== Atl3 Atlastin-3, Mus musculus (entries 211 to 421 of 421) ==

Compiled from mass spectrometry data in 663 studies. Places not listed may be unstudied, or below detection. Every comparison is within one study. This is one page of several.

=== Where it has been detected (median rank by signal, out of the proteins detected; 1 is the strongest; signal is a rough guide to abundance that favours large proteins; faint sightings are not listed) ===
• forearm bone	no. 2100 of 6400 (1 study)
• γδT17 cells	no. 2100 of 6100 (1 study)
• cancer-associated fibroblasts	no. 2000 of 5500 (1 study)
• lung neutrophils	no. 1800 of 4000 (2 studies, 1200 to 2300)
• kidney (Mus musculus with Mouse kidney parvovirus)	no. 1300 of 2100 (1 study)
• frontal cortex	no. 2100 of 5400 (2 studies, 1300 to 2900)
• femur	no. 2300 of 6200 (1 study)
• late 1-cell embryo	no. 2100 of 5200 (2 studies, 1600 to 2500)
• pelvis	no. 2200 of 6100 (1 study)
• RAW264.7 cells	no. 2100 of 5100 (4 studies, 860 to 2500)
• synovial fluid cells	no. 1600 of 3100 (1 study)
• calvaria	no. 2000 of 4600 (1 study)
• pancreatic epithelial cells	no. 2200 of 5400 (1 study)
• pluripotent stem cells	no. 2500 of 7000 (1 study)
• neural stem cells	no. 1900 of 4000 (3 studies, 1300 to 3500)
• Pfa1 cells	no. 1900 of 4100 (1 study)
• heart	no. 2100 of 4700 (15 studies, middle half 1900 to 3100)
• gastruloids	no. 2200 of 5000 (1 study)
• small intestine	no. 2400 of 6000 (2 studies, 1700 to 3100)
• muscle satellite cells	no. 1600 of 2700 (1 study)
• jejunum	no. 2300 of 5400 (3 studies, 1800 to 2500)
• large intestine	no. 2700 of 7300 (1 study)
• right atrium	no. 2300 of 5500 (2 studies, 2100 to 2600)
• primary myoblasts	no. 2200 of 5000 (2 studies, 1400 to 3100)
• corpus callosum	no. 2300 of 5100 (2 studies, 1500 to 3000)
• cortico-hippocampal neurons	no. 2000 of 3800 (1 study)
• round spermatids	no. 2500 of 6100 (2 studies, 2200 to 2800)
• cerebellum	no. 2600 of 6600 (5 studies, 1500 to 4600)
• left atrium	no. 2300 of 5300 (2 studies, 2300 to 2400)
• J774A.1 cells	no. 2500 of 5900 (1 study)
• skeletal muscle	no. 2200 of 4600 (5 studies, 1600 to 3000)
• pancreatic cancer organoids	no. 2300 of 5100 (1 study)
• hypothalamus	no. 2600 of 6300 (5 studies, 2300 to 4000)
• fetal liver HSPCs	no. 2000 of 3800 (1 study)
• embryonic stem cells	no. 2400 of 5200 (21 studies, middle half 2100 to 3000)
• brain	no. 2500 of 5800 (29 studies, middle half 2100 to 3200)
• cortex	no. 2400 of 5400 (2 studies, 2100 to 2700)
• spermatogonia	no. 2500 of 5900 (2 studies, 2400 to 2700)
• saliva	no. 1700 of 2700 (1 study)
• neuroblastoma tumor	no. 3000 of 8200 (2 studies, 2100 to 4000)
• kidney tubules	no. 2600 of 6100 (2 studies, 2200 to 3100)
• tibialis anterior muscle	no. 1900 of 3000 (1 study)
• C2C12 myotubes	no. 2100 of 3800 (3 studies, 1300 to 2700)
• cortical GFP-negative cells	no. 2000 of 3200 (1 study)
• spinal cord	no. 2000 of 3300 (3 studies, 1500 to 2100)
• hippocampus	no. 2500 of 5000 (23 studies, middle half 2100 to 2900)
• soleus muscle	no. 2500 of 4900 (4 studies, 1200 to 3100)
• small intestine epithelium	no. 2300 of 4200 (2 studies, 2300 to 2400)
• cerebral cortex	no. 2900 of 6600 (7 studies, 2500 to 4300)
• ventral tegmental area	no. 2000 of 3200 (1 study)
• nucleus accumbens	no. 2600 of 5400 (1 study)
• mixed forebrain culture	no. 2100 of 3300 (1 study)
• cortical neurons	no. 2800 of 5800 (6 studies, 1700 to 5800)
• mIMCD-3 cells	no. 2700 of 5100 (2 studies, 1500 to 3800)
• quadriceps muscle	no. 2600 of 4700 (2 studies, 2500 to 2600)
• morula	no. 2500 of 4300 (2 studies, 1300 to 3600)
• right ventricle	no. 2700 of 5000 (2 studies, 2600 to 2800)
• embryonic cerebral cortex	no. 3100 of 6200 (2 studies, 2900 to 3200)
• cortical cultures	no. 2500 of 4200 (1 study)
• muscle-tendon junction	no. 2300 of 3400 (1 study)
• prefrontal cortex	no. 3000 of 5600 (4 studies, 1900 to 3500)
• cardiomyocytes	no. 3000 of 5800 (2 studies, 2800 to 3300)
• immortalized bone marrow-derived macrophages	no. 2900 of 5100 (3 studies, 420 to 3100)
• inhibitory forebrain neurons	no. 2500 of 3800 (1 study)
• CGR8 cells	no. 3100 of 6000 (1 study)
• cortical neurons (Mus musculus with West Nile virus)	no. 2800 of 4800 (1 study)
• cortical cultures (Mus musculus with Human alphaherpesvirus 1)	no. 2600 of 4100 (1 study)
• left ventricle	no. 3000 of 4900 (4 studies, 2800 to 3700)
• retinal progenitor cells	no. 3000 of 4700 (1 study)
• gastrocnemius muscle	no. 2800 of 4100 (3 studies, 1600 to 2900)
• neural retina	no. 3500 of 6200 (2 studies, 3000 to 4000)
• anterior presomitic mesoderm	no. 3900 of 7500 (1 study)
• somites	no. 3900 of 7500 (1 study)
• retina	no. 3700 of 6100 (5 studies, 1500 to 4700)
• posterior presomitic mesoderm	no. 4100 of 7400 (1 study)
• head	no. 3700 of 5800 (1 study)
• hippocampal neurons	no. 4200 of 7300 (2 studies, 4100 to 4300)
• primary neurons	no. 4700 of 9200 (1 study)
• mammary xenograft tumor (Homo sapiens with Mus musculus)	no. 4500 of 8100 (1 study)

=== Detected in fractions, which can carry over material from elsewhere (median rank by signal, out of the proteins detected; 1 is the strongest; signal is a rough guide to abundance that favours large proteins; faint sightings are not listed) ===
• brain and spinal cord, myelin	no. 36 of 4400 (1 study)
• brain microvessels, microvascular fragments	no. 220 of 9100 (1 study)
• urinary bladder, integral membranes	no. 130 of 1800 (1 study)
• lung, integral membranes	no. 150 of 2200 (1 study)
• embryonic fibroblasts, membranes	no. 210 of 3700 (1 study)
• J774 macrophages, light membranes	no. 200 of 3100 (1 study)
• adipocytes, extracellular vesicles	no. 160 of 1800 (1 study)
• tail tendon, soluble fraction	no. 240 of 2600 (1 study)
• small intestinal epithelial cells, membranes	no. 390 of 6400 (1 study)
• bone marrow, membranes	no. 460 of 8500 (1 study)
• primary myoblasts, cytoplasm	no. 350 of 3800 (1 study)
• spleen, integral membranes	no. 290 of 2200 (1 study)
• brown adipose tissue, mitochondria	no. 420 of 4300 (1 study)
• hepatic stellate cells, membranes	no. 460 of 3900 (1 study)
• GT1-7 cells, light organelle pellet	no. 450 of 3500 (1 study)
• mesothelial cells, membranes	no. 630 of 6000 (1 study)
• kidney, integral membranes	no. 340 of 1700 (1 study)
• gonadal white adipocytes, culture medium	no. 710 of 6900 (1 study)
• intestine, integral membranes	no. 390 of 1900 (1 study)
• bone marrow-derived dendritic cells, phagosomes	no. 490 of 2300 (1 study)
• C2C12 cells, cytoplasm	no. 860 of 6900 (1 study)
• lung, nuclear extract	no. 910 of 7400 (1 study)
• pancreas, soluble fraction	no. 700 of 4000 (1 study)
• lung, extracellular vesicles	no. 580 of 2600 (1 study)
• liver, cytoplasm	no. 920 of 6600 (1 study)
• brown adipocytes, mitochondria	no. 650 of 3200 (1 study)
• induced regulatory T cells, cell surface	no. 600 of 2400 (1 study)
• liver, nuclear extract	no. 1000 of 6500 (1 study)
• lung, soluble fraction	no. 550 of 1900 (1 study)
• bone marrow-derived macrophages, phagosomes	no. 590 of 2100 (1 study)
• liver, mitochondria	no. 670 of 2700 (1 study)
• liver, membranes	no. 820 of 3500 (1 study)
• primary hepatocytes, insoluble fraction	no. 650 of 2200 (1 study)
• GT1-7 cells, mitochondria	no. 920 of 3400 (1 study)
• striatum, synaptosomes	no. 1500 of 7800 (1 study)
• brain endothelial cells, extracellular vesicles	no. 1400 of 4900 (1 study)
• heart, membranes	no. 1400 of 4900 (1 study)
• bone marrow, cytoplasm	no. 1900 of 8000 (1 study)
• cerebral cortex, synaptoneurosomes	no. 2500 of 8600 (1 study)

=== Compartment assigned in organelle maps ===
• endoplasmic reticulum and golgi apparatus	E14TG2a cells
• endoplasmic reticulum	cortical neurons

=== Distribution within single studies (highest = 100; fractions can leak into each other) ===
• 4-cell embryo 100, 2-cell embryo 96, germinal vesicle oocytes 65, 1-cell embryo 62, down to blastocyst 11
• right atrium 100, left atrium 81, right ventricle 50, left ventricle 46
• liver 100, kidney 51, brain 31
• lung 100, kidney 72, thymus 44, spleen 40
• late 2-cell embryo 100, MII oocytes 99, 4-cell embryo 97, late 1-cell embryo 84, down to blastocyst 31
• liver 100, kidney 59, brain 52
• gonadal adipose tissue 100, lung 85, subcutaneous white adipose tissue 77, stomach 66, down to brain 16
• sciatic nerve 100, paw skin 78, dorsal root ganglion 66, dorsal spinal cord 34
• fractions of neural stem cells: nucleus 100, whole 91, cytosol 33
• fractions of 4T1 cells: 2800 g pellet 100, blebbisomes 61, large extracellular vesicles 59, small extracellular vesicles 22, down to motile vesicles 6

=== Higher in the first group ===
• obese vs lean mice, ultracentrifugation-isolated AdEVs [adipocyte-derived extracellular vesicles from epididymal white adipose tissue of male C57BL/6J mice, isolated by ultracentrifugation]: 2.1× (n=4)
• obese vs lean mice, SEC-isolated AdEVs [adipocyte-derived extracellular vesicles from epididymal white adipose tissue of male C57BL/6J mice, isolated by size-exclusion chromatography]: 1.8× (n=4)
• sorafenib vs DMSO [C2C12 mouse myotubes]: 1.9× (n=3)
• CYLD-deficient vs wild-type, day 3 of reprogramming [mouse embryonic fibroblasts and early iPSC colonies during reprogramming with Yamanaka factors]: 2.3× (n=3)
• 2iL to serum/LIF for 1 day vs 2iL [mouse E14Tg2a embryonic stem cells]: 1.9× (n=3)
• 2iL to serum/LIF for 3 days vs 2iL [mouse E14Tg2a embryonic stem cells]: 1.5× (n=3)
• mTOR inhibitor (48 h) vs untreated [mouse E14 embryonic stem cells]: 1.6× (n=3)
• Elp3 knockout vs control, both DMSO [mouse EPP2 pancreatic cancer cells with doxycycline-induced Cas9]: 1.5× (n=5)
• 50 nM rapamycin (40 h) vs DMSO in control cells [mouse EPP2 pancreatic cancer cells with doxycycline-induced Cas9]: 1.6× (n=5)
• 50 nM rapamycin (40 h) vs DMSO in Ctu1 knockout cells [mouse EPP2 pancreatic cancer cells with doxycycline-induced Cas9]: 1.6× (n=5)
• unilateral ureteral obstruction vs sham operation [kidney of adult mice]: 2.7× (n=5)
• DEN-induced tumor vs nontumor tissue of DEN-treated mice [mitochondria isolated from liver of adult C3H/HeJ mice]: 1.7× (n=9)
• NPLC0393 vs no NPLC0393, both with CCl4 [liver of male C57BL/6 mice]: 1.3× (n=3)
• hepatocyte-specific Atg7 knockout vs control [cytoplasmic fraction of livers from 3-month-old C57BL/6 mice]: 3×
• hepatocyte Atg7 knockout with p62 S351A vs control [cytoplasmic fraction of livers from 3-month-old C57BL/6 mice]: 2.5×
• hepatocyte Atg7 knockout with p62 T352A vs control [cytoplasmic fraction of livers from 3-month-old C57BL/6 mice]: 2×
• day 21 vs day 7 of osteogenic differentiation [matrix vesicles isolated from extracellular matrix of MC3T3-E1 mouse osteoblast cultures]: 2.9× (n=3)
• 24 h activation with anti-CD3/CD28 vs resting, young mice [naive CD4+ T cells purified from spleens of mice]: 1.6× (n=3)
• postnatal day 15 vs day 10 [oocytes isolated from mouse ovaries]: 1.6× (n=6)
• beta-cell Atg7 knockout vs littermate control [islets of Langerhans from young adult mice]: 1.6× (n=3)
• 24 h 2D culture of primary hepatocytes vs whole liver [primary hepatocytes isolated from liver of adult male C57BL/6NTac mice and 2D-cultured vs liver of adult male C57BL/6NTac mice]: 2.8× (n=8)
• Pkp2 conditional knockout vs control [right ventricle of mice]: 1.4× (n=5)
• high-fat diet, L-NAME and chronic hypoxia vs standard chow diet [right ventricle of adult mice]: 1.5× (n=4)
• chronic hypoxia vs standard chow diet (normoxia) [right ventricle of adult mice]: 1.5× (n=4)
• zygotene vs leptotene spermatocytes [sorted male germ cells from mouse testis]: 1.7× (n=3)
• high-fat diet vs control diet [subcutaneous white adipose tissue of adult male C57BL/6 mice]: 2× (n=6)

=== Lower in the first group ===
• trametinib plus nintedanib (3 days) vs untreated [secreted proteins in concentrated culture supernatant of mouse 9091 pancreatic cancer cells]: 3.8× (n=3)
• high-fat diet vs regular chow diet, 3 months [aorta of Ldlr-deficient mice]: 1.6× (n=4)
• smooth muscle Srf knockout vs Cre-negative control [whole aorta of Srf-floxed mice treated with tamoxifen]: 1.8× (n=6)
• TLR9 ligand added vs none, in wild-type B cells stimulated with anti-IgM and anti-CD40 [splenic CD23+ B cells from mice, purified and stimulated in vitro]: 1.4× (n=4)
• TLR9 ligand added vs none, in Rock1 knockout B cells stimulated with anti-IgM and anti-CD40 [splenic CD23+ B cells from mice, purified and stimulated in vitro]: 1.4× (n=4)
• blastocyst vs full-grown oocyte [blastocysts from C57BL/6J female x PWK/PhJ male mice, cultured in vitro from 8-cell embryos vs full-grown oocytes of C57BL/6J female mice]: 6.6× (n=2)
• FOXK1 overexpression vs empty vector, both activated with CD3/CD28 for 24 h [primary CD4+ T cells from mice transduced with a Foxk1 vector vs primary CD4+ T cells from mice transduced with an empty vector]: 1.5× (n=4)
• DSS colitis day 10 vs healthy [decellularized extracellular matrix of colon from mice]: 2× (n=5)
• DSS colitis day 80 vs healthy [decellularized extracellular matrix of colon from mice]: 2.5× (n=5)
• ZNG1 mutant vs wild type, both with Beng50 [cultured mouse cells with mutant ZNG1 vs cultured mouse cells with wild-type ZNG1]: 2.2× (n=4)
• day 3 vs day 0 of reprogramming, wild-type [mouse embryonic fibroblasts and early iPSC colonies during reprogramming with Yamanaka factors]: 3× (n=3)
• day 3 vs day 0 of reprogramming, CYLD-deficient [mouse embryonic fibroblasts and early iPSC colonies during reprogramming with Yamanaka factors]: 2.4× (n=3)
• 4 weeks high-fat diet then 4 weeks chow vs 8 weeks regular chow [epididymal visceral white adipose tissue of mice]: 2.8× (n=5)
• 96 h vs 0 h [mouse embryonic stem cell-derived gastruloids]: 1.7× (n=3)
• 120 h vs 0 h [mouse embryonic stem cell-derived gastruloids]: 1.8× (n=3)
• medium from Atg7 knockout adipocytes vs medium from wild type adipocytes, both on high-fat diet [medium conditioned for 24 h by gonadal white adipose tissue adipocytes from high-fat-diet-fed mice]: 1.5× (n=4)
• extracellular Kdo2-lipid A (1 ng/mL, 24 h) vs untreated [immortalized bone-marrow-derived macrophages from mice]: 2.9× (n=3)
• Pam3CSK4 priming then transfected Kdo2-lipid A vs untreated [immortalized bone-marrow-derived macrophages from mice]: 2.2× (n=3)
• Pam3CSK4 priming then transfected lipid IVa vs untreated [immortalized bone-marrow-derived macrophages from mice]: 4× (n=3)
• p62 T352A knock-in vs p62 wild type, both with hepatocyte Atg7 knockout [cytoplasmic fraction of livers from 3-month-old C57BL/6 mice]: 1.5×
• morula vs 8-cell embryo [mouse oocytes and preimplantation embryos]: 1.7× (n=3)
• valinomycin with oleic acid vs valinomycin alone [mouse NIH-3T3 fibroblasts]: 3.1× (n=3)
• smooth muscle-specific LRP1 knockout vs wild type [superior mesenteric artery of 14-week-old mice]: 2.3× (n=4)

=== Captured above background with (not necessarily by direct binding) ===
• FZD4-BioID pull-down vs GFP-BioID pull-down [streptavidin pull-downs of V5-FZD4-BioID from mouse bEnd.3 brain endothelial cells vs streptavidin pull-downs of GFP-BioID from mouse bEnd.3 brain endothelial cells]: 2.9× (n=2)
• CD5-OST pull-down vs wild-type control pull-down, not stimulated [Strep-Tactin pull-downs from short-term expanded primary CD4+ T cells of mice]: 9.3× (n=3)
• CD5-OST pull-down vs wild-type control pull-down, anti-CD3 and anti-CD4 stimulation for 120 s [Strep-Tactin pull-downs from short-term expanded primary CD4+ T cells of mice]: 4.2× (n=3)
• CD5-OST pull-down vs wild-type control pull-down, pervanadate for 300 s [Strep-Tactin pull-downs from short-term expanded primary CD4+ T cells of mice]: 4.3× (n=3)
• photocatalyst CAT-S labeling vs no-catalyst control [streptavidin pull-downs of mitochondrial proximity-labeled proteins from dissociated kidney cells of healthy C57BL/6 mice]: 2.2× (n=3)
• B2 SINE 5' fragment RNA pull-down vs biotin-only pull-down [sciatic nerve axoplasm of mice, pulled down with biotinylated RNA]: 2.8× (n=3)
• B2 SINE 3' fragment RNA pull-down vs biotin-only pull-down [sciatic nerve axoplasm of mice, pulled down with biotinylated RNA]: 2.4× (n=3)
• Anxa1-Cre APEX2 pull-down vs Cre-negative control, Lrrk2 G2019S vehicle [streptavidin pull-downs of APEX2-biotinylated proteins from the striatum of adult mice with Anxa1-Cre-targeted dopamine axons]: 7.2× (n=3)

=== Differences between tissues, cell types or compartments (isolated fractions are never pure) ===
• MoVes vs small EVs [extracellular vesicles from mouse 4T1 breast cancer cells]: 3.4× lower (n=3)
• MoVes vs large EVs [extracellular vesicles from mouse 4T1 breast cancer cells]: 12× lower (n=3)
• brain capillary fraction vs whole brain lysate [Mus musculus]: 11× higher (n=4)
• isolated brain endothelial cells vs full brain tissue [Mus musculus]: 4.7× higher (n=4)
• cerebellum vs hippocampus, males [Mus musculus synaptic membranes]: 3× lower (n=4)
• dorsal spinal cord vs dorsal root ganglia [Mus musculus]: 1.9× lower (n=6)
• BFP-positive vs reporter-negative cells [FACS-sorted cells from mouse embryonic stem cell-derived gastruloids]: 1.7× higher (n=3)
• kidney vs brain [Mus musculus]: 1.6× higher (n=2)
• kidney vs liver, ZT4 [Mus musculus nuclear extract]: 3.7× lower (n=3)
• kidney vs liver, ZT7 [Mus musculus nuclear extract]: 3.3× lower (n=3)
• left atrium vs left ventricle [heart tissue of mice]: 1.8× higher (n=3)
• lobule layer 8 vs lobule layer 1 [hepatocytes sorted by CD73 and E-cadherin from mouse liver]: 1.6× lower (n=5)
• liver vs brain [Mus musculus]: 3.3× higher (n=2)
• liver vs brain [Mus musculus]: 1.9× higher (n=2)
• lung vs liver [Mus musculus membranes]: 1.7× higher (n=3)
• mesangial cells vs endothelial cells [Mus musculus]: 1.7× lower (n=5)
• nucleus vs cytosol [mouse neural stem cells]: 2.7× higher (n=4)
• sorted mast cells vs total peritoneal exudate cells [Mus musculus]: 2.8× higher (n=6)
• right atrium vs right ventricle [heart tissue of mice]: 2× higher (n=3)
• TIS vs parental cell lysate [Mus musculus T-cell blasts]: 3.8× lower (n=3)
• TIS vs parental cell lysate [Mus musculus T-cell blasts]: 4.7× lower (n=3)
• exosomes vs parental cell lysate [Mus musculus T-cell blasts]: 1.5× lower (n=3)
• tendon vs central muscle [soleus muscle of mice, dissected into parts]: 9.2× higher (n=4)
• tendon vs muscle-tendon junction [soleus muscle of mice, dissected into parts]: 6.5× higher (n=4)